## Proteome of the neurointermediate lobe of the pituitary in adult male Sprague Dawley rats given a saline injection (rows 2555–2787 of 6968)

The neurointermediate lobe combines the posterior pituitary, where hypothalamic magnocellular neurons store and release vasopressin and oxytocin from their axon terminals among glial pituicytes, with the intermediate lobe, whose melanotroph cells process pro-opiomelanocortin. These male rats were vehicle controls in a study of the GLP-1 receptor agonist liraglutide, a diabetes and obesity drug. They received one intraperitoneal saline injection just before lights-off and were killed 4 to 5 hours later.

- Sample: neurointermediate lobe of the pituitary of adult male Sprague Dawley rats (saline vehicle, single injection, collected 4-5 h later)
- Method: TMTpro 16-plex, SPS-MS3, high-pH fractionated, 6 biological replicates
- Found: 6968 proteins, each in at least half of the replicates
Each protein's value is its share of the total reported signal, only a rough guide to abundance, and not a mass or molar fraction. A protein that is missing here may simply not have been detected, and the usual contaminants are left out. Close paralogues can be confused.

Arhgap17 (Rho GTPase-activating protein 17) [Q99N37]: 99 ppm; Ssr1 (Translocon-associated protein subunit alpha) [A0A8I5ZVE2]: 99 ppm; Ptpn12 (Tyrosine-protein phosphatase non-receptor type 12) [G3V7Q4]: 99 ppm; Hmox2 (Heme oxygenase 2) [P23711]: 99 ppm; Nup88 (Nuclear pore complex protein Nup88) [O08658]: 99 ppm; Rab27b (Ras-related protein Rab-27B) [Q99P74]: 99 ppm; LOC100362432 (Mitochondrial import inner membrane translocase subunit TIM23) [Q5XIW0]: 99 ppm; Qprt (Nicotinate-nucleotide pyrophosphorylase [carboxylating]) [A0A8I5ZY87]: 98 ppm; Man2a2 (Alpha-mannosidase) [D4A4J3]: 98 ppm; Dguok (Deoxyguanosine kinase) [A0A0G2K478]: 98 ppm.
Synpo2 (Synaptopodin-2) [D4A702]: 98 ppm; Sec62 (Translocation protein SEC62) [Q7TP42]: 98 ppm; Wdr54 (WD repeat domain 54) [D3ZX63]: 98 ppm; Hsdl1 (Inactive hydroxysteroid dehydrogenase-like protein 1) [Q4V8B7]: 98 ppm; Ermp1 (Endoplasmic reticulum metallopeptidase 1) [Q6UPR8]: 98 ppm; Vps28 (Vacuolar protein sorting-associated protein 28 homolog) [B5DEN9]: 98 ppm; Adgrl3 (Adhesion G protein-coupled receptor L3) [Q9Z173]: 98 ppm; Atl2 (Atlastin GTPase 2) [F1LQ09]: 98 ppm; Bmerb1 (bMERB domain-containing protein 1) [Q5FVJ5]: 98 ppm; Mrps7 (Small ribosomal subunit protein uS7m) [Q5I0K8]: 98 ppm.
Sumf1 (Sulfatase modifying factor 1 (Predicted)) [D4A7I8]: 98 ppm; Gbp7 (Guanylate binding protein 7) [D3ZV82]: 98 ppm; Tax1bp1 (Tax1-binding protein 1 homolog) [A0A8I6ABW0]: 98 ppm; Nqo2 (Ribosyldihydronicotinamide dehydrogenase [quinone]) [Q6AY80]: 97 ppm; Emilin1 (Elastin microfibril interfacer 1) [D3Z9E1]: 97 ppm; Kifap3 (Kinesin-associated protein 3) [A0A8I5ZXB9]: 97 ppm; Mrps22 (Mitochondrial ribosomal protein S22) [Q0D2L2]: 97 ppm; Coa7 (Cytochrome c oxidase assembly factor 7) [D4AC65]: 97 ppm; Rps15 (Small ribosomal subunit protein uS19) [P62845]: 97 ppm; Macrod2 (Mono-ADP ribosylhydrolase 2) [A0A8I5ZYG2]: 97 ppm.
Gigyf2 (GRB10-interacting GYF protein 2) [A0A8I5ZS67]: 97 ppm; Mpp3 (MAGUK p55 subfamily member 3) [O88954]: 97 ppm; Pef1 (Peflin) [A0A8I6AA23]: 97 ppm; Snx12 (Uncharacterized protein) [D4A719]: 97 ppm; Dlg4 (Disks large homolog 4) [A0A8I5ZP61]: 97 ppm; Prkcb (Protein kinase C beta type) [A0A8I5ZQS9]: 97 ppm; Eif4b (Tensin 2) [F7FBH3]: 97 ppm; Mapre2 (Microtubule-associated protein RP/EB family member 2) [M0R7M8]: 97 ppm; Gmppa (Mannose-1-phosphate guanylyltransferase regulatory subunit alpha) [Q5XIC1]: 97 ppm; Tubgcp3 (Gamma-tubulin complex component) [A0A0G2JUU7]: 96 ppm.
Dnajb9 (DnaJ homolog subfamily B member 9) [P97554]: 96 ppm; Uqcrh (Cytochrome b-c1 complex subunit 6, mitochondrial) [Q5M9I5]: 96 ppm; Fuca1 (Alpha-L-fucosidase) [A0A0G2JSJ8]: 96 ppm; Colec12 (Collectin-12) [Q4V885]: 96 ppm; Abcf2 (ATP-binding cassette subfamily F member 2) [A0A096MIV5]: 96 ppm; Srsf5 (Serine/arginine-rich splicing factor 5) [Q09167]: 96 ppm; Epn1 (Epsin-1) [A0A140TAC3]: 96 ppm; Paf1 (RNA polymerase II-associated factor 1 homolog) [Q4V886]: 96 ppm; Acot11 (Acyl-CoA thioesterase 11) [A0A8I6G299]: 96 ppm; Luc7l2 (LUC7-like 2 pre-mRNA-splicing factor) [A0A8J8XLZ3]: 96 ppm.
Syn3 (Synapsin-3) [O70441]: 96 ppm; Tmlhe (Trimethyllysine dioxygenase, mitochondrial) [Q91ZW6]: 96 ppm; Hagh (Hydroxyacylglutathione hydrolase, mitochondrial) [O35952]: 96 ppm; Sncb (Beta-synuclein) [Q63754]: 96 ppm; Ccdc90b (Coiled-coil domain-containing protein 90B, mitochondrial) [Q4V897]: 96 ppm; Nemf (Nuclear export mediator factor) [A0A8I6A2E1]: 96 ppm; Galnt1 (Polypeptide N-acetylgalactosaminyltransferase 1) [Q10473]: 96 ppm; Abi1 (Abl interactor 1) [Q9QZM5]: 96 ppm; Slc24a2 (Sodium/potassium/calcium exchanger 2) [A0A8I6GKF7]: 96 ppm; Cntnap4 (Contactin associated protein 4 (Predicted)) [F1M3J7]: 96 ppm.
Stx18 (Syntaxin-18) [A0A8I6G3N6]: 96 ppm; Mrpl21 (Mitochondrial ribosomal protein L21) [D3ZMR9]: 95 ppm; Wdr41 (WD repeat domain 41) [F7ETI3]: 95 ppm; Lsm12 (LSM12 homolog) [A0A8I6GM11]: 95 ppm; Astn1 (Astrotactin 1) [A0A8I5ZN05]: 95 ppm; Emc8 (ER membrane protein complex subunit 8) [Q5FVL2]: 95 ppm; Scrn3 (Secernin 3) [A0A0G2K189]: 95 ppm; Borcs6 (BLOC-1-related complex subunit 6) [Q66H43]: 95 ppm; Rbbp6 (RB-binding protein 6, ubiquitin ligase) [A0A8I6AI92]: 95 ppm; LOC100360357 (Cytochrome c oxidase, subunit VIIc-like) [A0A8I6ADD5]: 95 ppm.
Gabarap (Gamma-aminobutyric acid receptor-associated protein) [P60517]: 95 ppm; Amt (Aminomethyltransferase) [A0A8I6A0K6]: 95 ppm; Zmat2 (Zinc finger, matrin type 2) [A0A8I6AB48]: 95 ppm; Urod (Uroporphyrinogen decarboxylase) [A0A8I6AHK9]: 95 ppm; Armc9 (LisH domain-containing protein ARMC9) [F1M3U9]: 95 ppm; Uba5 (Ubiquitin-like modifier-activating enzyme 5) [Q5M7A4]: 95 ppm; Rab12 (Ras-related protein Rab-12) [D4A376]: 95 ppm; Thtpa (Thiamine-triphosphatase) [Q8CGV7]: 95 ppm; Cfdp1 (Craniofacial development protein 1) [Q75UQ2]: 95 ppm; Git1 (ARF GTPase-activating protein GIT1) [Q9Z272]: 95 ppm.
Apmap (Adipocyte plasma membrane-associated protein) [A0A0G2K6G2]: 95 ppm; Rwdd1 (RWD domain-containing protein 1) [Q99ND9]: 94 ppm; Uba7 (E1 ubiquitin-activating enzyme) [A0A0G2K735]: 94 ppm; Irgq (Immunity-related GTPase Q) [A0A8I5ZUT2]: 94 ppm; Lamtor1 (Ragulator complex protein LAMTOR1) [Q6P791]: 94 ppm; Mvk (Mevalonate kinase) [A0A8I5Y175]: 94 ppm; Rims2 (Regulating synaptic membrane exocytosis protein 2) [A0A8I5ZVS6]: 94 ppm; Commd8 (COMM domain containing 8 (Predicted), isoform CRA_a) [B0K015]: 94 ppm; Lgalsl (Galectin) [B4F7A3]: 94 ppm; Prnp (Major prion protein) [P13852]: 94 ppm.
Eml1 (Echinoderm microtubule-associated protein-like 1) [A0A8I6AVR0]: 94 ppm; Pdcd10 (Programmed cell death protein 10) [A0A8I6AJ47]: 94 ppm; Gns (N-acetylglucosamine-6-sulfatase) [Q32KJ5]: 94 ppm; Prps2 (Ribose-phosphate pyrophosphokinase 2) [P09330]: 94 ppm; Nub1 (Negative regulator of ubiquitin-like proteins 1) [F7ES73]: 94 ppm; Paip1 (Poly(A)-binding protein-interacting protein 1) [A0A0G2JVP5]: 94 ppm; Ece1 (Endothelin-converting enzyme 1) [A0A8I6AL15]: 94 ppm; Arhgef1 (Rho guanine nucleotide exchange factor 1) [A0A0G2JU01]: 94 ppm; Cstf2 (Cleavage stimulation factor, 3' pre-RNA subunit 2) [A0A8J8XR33]: 94 ppm; Rhob (Rho-related GTP-binding protein RhoB) [P62747]: 94 ppm.
Phactr4 (Phosphatase and actin regulator 4) [A0A8I6AJP4]: 94 ppm; Arhgap12 (Rho GTPase-activating protein 12) [D3ZDI5]: 94 ppm; Nrxn2 (Neurexin-2) [Q63374]: 94 ppm; Caskin2 (Cask-interacting protein 2) [D4A9T0]: 94 ppm; Cox7b (Cytochrome c oxidase subunit 7B, mitochondrial) [P80431]: 94 ppm; Fmnl2 (Formin-like 2) [A0A8I6AKV5]: 94 ppm; Ensa (Alpha-endosulfine) [P60841]: 94 ppm; Epb42 (Protein-glutamine gamma-glutamyltransferase) [B5DF57]: 94 ppm; Tmed8 (Transmembrane p24-trafficking protein family member 8) [A0A8I5ZNC2]: 94 ppm; Camk2a (Calcium/calmodulin-dependent protein kinase type II subunit alpha) [P11275]: 94 ppm.
Ecm1 (Extracellular matrix protein 1) [A0A8I6A022]: 94 ppm; Tatdn1 (TatD DNase domain-containing 1) [A0A8I6AHP3]: 94 ppm; Inpp5b (Phosphoinositide 5-phosphatase) [D4A2N2]: 94 ppm; Lss (Lanosterol synthase) [P48450]: 93 ppm; Cul7 (Cullin-7) [A0A0G2K959]: 93 ppm; Usp32 (Ubiquitin-specific peptidase 32) [A0A8I6A5X2]: 93 ppm; Adssl1 (Adenylosuccinate synthetase isozyme 1) [M0R629]: 93 ppm; A0A8I5YBE2 (Mitochondrial carrier triple repeat 1): 93 ppm; Sgsm2 (Small G protein-signaling modulator 2) [A0A0U1RS33]: 93 ppm; Dnajc10 (DnaJ homolog subfamily C member 10) [Q498R3]: 93 ppm.
mrpl11 (Mitochondrial ribosomal protein L11) [A0A0G2JYU2]: 93 ppm; Pten (Phosphatidylinositol 3,4,5-trisphosphate 3-phosphatase and dual-specificity protein phosphatase PTEN) [O54857]: 93 ppm; Aox3 (Aldehyde oxidase 3) [A0A1B0GWV6]: 93 ppm; Atg16l1 (Autophagy-related 16-like 1) [D3ZFK6]: 93 ppm; Luc7l (LUC7-like) [A0A8I6A458]: 93 ppm; Rapgef4 (Rap guanine nucleotide exchange factor 4) [A0A8I6A857]: 93 ppm; Sarm1 (NAD(+) hydrolase SARM1) [D3ZUM2]: 93 ppm; Arf4 (ADP-ribosylation factor 4) [P61751]: 93 ppm; Creld2 (Protein disulfide isomerase Creld2) [A0A8I6G5R7]: 93 ppm; Ssr4 (Translocon-associated protein subunit delta) [A0A8I6AFI7]: 93 ppm.
Prph (Peripherin) [P21807]: 93 ppm; Pde4dip (Myomegalin) [A0A8I6APT7]: 93 ppm; Adrm1 (Proteasomal ubiquitin receptor ADRM1) [Q9JMB5]: 93 ppm; Camsap2 (Calmodulin-regulated spectrin-associated protein 2) [A0A5H1ZRV8]: 93 ppm; Ano10 (Anoctamin) [D3ZF54]: 92 ppm; Pde2a (cGMP-dependent 3',5'-cyclic phosphodiesterase) [Q01062]: 92 ppm; Ncam2 (Neural cell adhesion molecule 2) [A0A0G2K7P9]: 92 ppm; Ndufb6 (NADH dehydrogenase [ubiquinone] 1 beta subcomplex subunit 6) [D3ZZ21]: 92 ppm; Ptp4a2 (Protein tyrosine phosphatase type IVA 2) [A0A8I6G2R3]: 92 ppm; Tap2 (Antigen peptide transporter 2) [Q6MGA3]: 92 ppm.
Cdk5rap3 (CDK5 regulatory subunit-associated protein 3) [A0A8I6AED6]: 92 ppm; Lsm2 (LSM2 homolog, U6 small nuclear RNA and mRNA degradation-associated) [Q6MG66]: 92 ppm; Fubp3 (Far upstream element-binding protein 3) [G3V829]: 92 ppm; Nudcd2 (NudC domain-containing protein 2) [Q5M823]: 92 ppm; Mtmr7 (Myotubularin-related protein 7) [A0A8I6AEZ2]: 92 ppm; Hmbs (Porphobilinogen deaminase) [A0A8I5ZK51]: 92 ppm; G3bp1 (G3BP stress granule assembly factor 1) [D3ZYS7]: 92 ppm; Dab2ip (Disabled homolog 2-interacting protein) [A0A8I6AD88]: 92 ppm; Nck2 (Cytoplasmic protein) [D4A3M8]: 92 ppm; Adamtsl2 (ADAMTS-like 2) [D4A4X6]: 92 ppm.
Ric8a (Chaperone Ric-8A) [Q80ZG1]: 91 ppm; Myoz3 (Myozenin 3) [A0A8I6AKF5]: 91 ppm; Dhx32 (DEAH-box helicase 32 (putative)) [D3ZGJ0]: 91 ppm; Rogdi (Protein rogdi homolog) [A0A8I6AKE3]: 91 ppm; Pcbd2 (4a-hydroxytetrahydrobiopterin dehydratase) [M0RCX0]: 91 ppm; GLTP (Glycolipid transfer protein) [B0BNM9]: 91 ppm; Coro2b (Coronin) [F1LMV9]: 91 ppm; Nelfe (Negative elongation factor complex member E) [A0A8J8XR86]: 91 ppm; Camsap1 (Calmodulin-regulated spectrin-associated protein 1) [A0A0G2K5T1]: 91 ppm; Itih1 (Inter-alpha trypsin inhibitor, heavy chain 1) [F7EYX4]: 91 ppm.
Cavin3 (Caveolae-associated protein 3) [Q9Z1H9]: 91 ppm; Nup153 (Nuclear pore complex protein Nup153) [G3V662]: 91 ppm; Gnb5 (Guanine nucleotide-binding protein subunit beta-5) [P62882]: 91 ppm; Tceal5 (RCG20041, isoform CRA_a) [M0RDJ7]: 91 ppm; Trim56 (RCG21693, isoform CRA_a) [A0A8I6G8D1]: 91 ppm; Rimbp2 (RIMS-binding protein 2) [F1LSC8]: 91 ppm; Fbll1 (Fibrillarin-like 1) [D3ZVA5]: 91 ppm; Acp2 (Lysosomal acid phosphatase) [P20611]: 91 ppm; Ndufb5 (NADH dehydrogenase [ubiquinone] 1 beta subcomplex subunit 5, mitochondrial) [D4A565]: 91 ppm; Sel1l (Protein sel-1 homolog 1) [G3V9D3]: 91 ppm.
Gpsm1 (G-protein signalling modulator 1 (AGS3-like, C. elegans), isoform CRA_b) [A0A8I6AC91]: 91 ppm; Pkp4 (Plakophilin 4) [A0A8I6A222]: 91 ppm; Pip4k2c (Phosphatidylinositol 5-phosphate 4-kinase type-2 gamma) [G3V9W5]: 91 ppm; Tfrc (Transferrin receptor protein 1) [Q99376]: 91 ppm; Pak3 (Serine/threonine-protein kinase PAK 3) [Q62829]: 90 ppm; Aif1 (Allograft inflammatory factor 1) [P55009]: 90 ppm; Poglut1 (Protein O-glucosyltransferase 1) [A0A140TAF7]: 90 ppm; Slc38a10 (Solute carrier family 38 member 10) [E9PT23]: 90 ppm; Sec11a (Signal peptidase complex catalytic subunit SEC11A) [A0A8I6GE40]: 90 ppm; Bckdhb (2-oxoisovalerate dehydrogenase subunit beta, mitochondrial) [A0A0A0MXW1]: 90 ppm.
Mtch2 (Mitochondrial carrier 2) [A0A8I6AK45]: 90 ppm; Slc25a20 (Mitochondrial carnitine/acylcarnitine carrier protein) [P97521]: 90 ppm; Exosc10 (Exosome complex component 10) [D4A1X2]: 90 ppm; Zbtb20 (Zinc finger and BTB domain containing 20 (Predicted), isoform CRA_c) [D4A1U1]: 90 ppm; Sms-ps1 [A0A8I6AVR1]: 90 ppm; Abhd12 (Lysophosphatidylserine lipase ABHD12) [Q6AYT7]: 90 ppm; Bphl (Biphenyl hydrolase-like) [F7FBS0]: 90 ppm; Usp4 (Ubiquitin carboxyl-terminal hydrolase 4) [B2GUZ1]: 90 ppm; Vps36 (Vacuolar protein-sorting-associated protein 36) [B1H248]: 90 ppm; Pals1 (Protein PALS1) [B4F7E7]: 90 ppm.
Mlycd (Malonyl-CoA decarboxylase, mitochondrial) [Q920F5]: 90 ppm; Slc35g2 (Solute carrier family 35 member G2) [Q5M7A3]: 90 ppm; Acyp1 (Acylphosphatase) [D4A6X4]: 90 ppm; Mrpl27 (Mitochondrial ribosomal protein L27) [A0A8I6ACN2]: 90 ppm; Pmm2 (Phosphomannomutase 2) [F7F1X7]: 90 ppm; Dhrs1 (Dehydrogenase/reductase (SDR family) member 1) [Q6AXY8]: 90 ppm; Acap2 (Arf-GAP with coiled-coil, ANK repeat and PH domain-containing protein 2) [Q5FVC7]: 90 ppm; Lypla2 (Acyl-protein thioesterase 2) [Q9QYL8]: 90 ppm; Arhgap26 (Rho GTPase-activating protein 26) [A0A8I6APL5]: 90 ppm; Sap18 (Histone deacetylase complex subunit SAP18) [G3V7F6]: 90 ppm.
Npr2 (Atrial natriuretic peptide receptor 2) [A0A8I6GEF8]: 89 ppm; Mob2 (MOB kinase activator 2) [A0A8I6ABE4]: 89 ppm; Nt5dc3 (5'-nucleotidase domain-containing 3) [D3ZAI6]: 89 ppm; Mtmr9 (Myotubularin-related protein 9) [Q5XIN4]: 89 ppm; Cbr3 (Carbonyl reductase [NADPH] 3) [B2GV72]: 89 ppm; Psmb10 (Proteasome subunit beta type-10) [A0A8I6AFJ4]: 89 ppm; Kbtbd11 (Kelch repeat and BTB domain-containing 11) [D4A5J1]: 89 ppm; Enpp1 (Ectonucleotide pyrophosphatase/phosphodiesterase 1, isoform CRA_a) [G3V7V4]: 89 ppm; Strbp (Spermatid perinuclear RNA-binding protein) [D3ZDD7]: 89 ppm; Tap1 (Antigen peptide transporter 1) [A0A8I6GGZ1]: 89 ppm.
Stk24 (Serine/threonine-protein kinase 24) [B0LT89]: 89 ppm; Asmtl (Acetylserotonin O-methyltransferase-like) [D4AA35]: 89 ppm; Pdzd8 (PDZ domain containing 8 (Predicted)) [D3ZXY2]: 89 ppm; Ubxn1 (UBX domain-containing protein 1) [A0A8I6A9Z6]: 89 ppm; Fbln1 (Fibulin 1) [A0A8I6AAN5]: 89 ppm; Ift140 (Intraflagellar transport 140) [F1LY69]: 88 ppm; Acad11 (Acyl-CoA dehydrogenase family member 11) [B3DMA2]: 88 ppm; Mapk9 (Mitogen-activated protein kinase 9) [P49186]: 88 ppm; Ext2 (Exostoses (Multiple) 2 (Predicted)) [E9PTT2]: 88 ppm; Cxadr (Coxsackievirus and adenovirus receptor homolog) [Q9R066]: 88 ppm.
Ube2k (Ubiquitin-conjugating enzyme E2K) [A0A8I6A2L8]: 88 ppm; Rusf1 (RUS family member 1) [Q499P8]: 88 ppm; Ppif (Peptidyl-prolyl cis-trans isomerase F, mitochondrial) [P29117]: 88 ppm; Edf1 (Endothelial differentiation-related factor 1) [P69736]: 88 ppm; Arih1 (Ariadne RBR E3 ubiquitin protein ligase 1) [A0A8I5ZSJ6]: 88 ppm; Agk (Acylglycerol kinase, mitochondrial) [D3Z9L0]: 88 ppm; Celf2 (CUGBP Elav-like family member 2) [A0A8I5ZWW9]: 88 ppm; Cspg5 (Chondroitin sulfate proteoglycan 5) [Q9ERQ6]: 88 ppm; Rida (2-iminobutanoate/2-iminopropanoate deaminase) [P52759]: 88 ppm; Glb1 (Beta-galactosidase) [D3ZUM4]: 88 ppm.
Ttc1 (Tetratricopeptide repeat domain 1) [Q66H09]: 88 ppm; Rer1 (Protein RER1) [Q498C8]: 88 ppm; Commd9 (COMM domain containing 9, isoform CRA_a) [Q3MIE7]: 88 ppm.